Title: CMYA5, Cardiomyopathy associated 5, Sus scrofa [A0A286ZYS8]

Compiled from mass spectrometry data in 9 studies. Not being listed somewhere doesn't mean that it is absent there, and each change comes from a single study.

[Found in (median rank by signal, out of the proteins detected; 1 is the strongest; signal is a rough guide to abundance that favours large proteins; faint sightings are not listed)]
- skeletal muscle; rank 34 of 780 (1 study)
- fermented sausage (Sus scrofa with Lactococcus lactis); rank 190 of 1900 (1 study)
- skeletal muscle; rank 520 of 1900 (2 studies, 380 to 660)
- longissimus dorsi muscle; rank 1200 of 5100 (1 study)
- heart; rank 950 of 2400 (1 study)
- heart; rank 930 of 1400 (1 study)
- heart left ventricle; rank 2200 of 3500 (1 study)

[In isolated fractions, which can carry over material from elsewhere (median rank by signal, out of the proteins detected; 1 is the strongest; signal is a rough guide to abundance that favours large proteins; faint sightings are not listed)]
- meat exudate, peptides below 10 kDa; rank 24 of 99 (1 study)

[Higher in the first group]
- longissimus dorsi muscle of large-body Lijiang pigs; 6 months vs 0 months old, large-body Lijiang pigs: 3.1× (n=3)
- longissimus dorsi muscle of small-body Lijiang pigs; 6 months vs 0 months old, small-body Lijiang pigs: 2.6× (n=3)

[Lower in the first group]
- exudate from pork longissimus lumborum muscle, peptides below 10 kDa; storage at -2 C for 25 days vs fresh: 15× (n=3)
- exudate from pork longissimus lumborum muscle, peptides below 10 kDa; storage at 4 C for 15 days vs fresh: 13× (n=3)
- exudate from pork longissimus lumborum muscle, peptides below 10 kDa; storage at 25 C for 15 hours vs fresh: 6.8× (n=3)
- skeletal muscle (tibialis cranialis) of 3.5-month-old pigs; Duchenne muscular dystrophy model (DMD exon 52 deletion) vs wild type: 1.9× (n=3)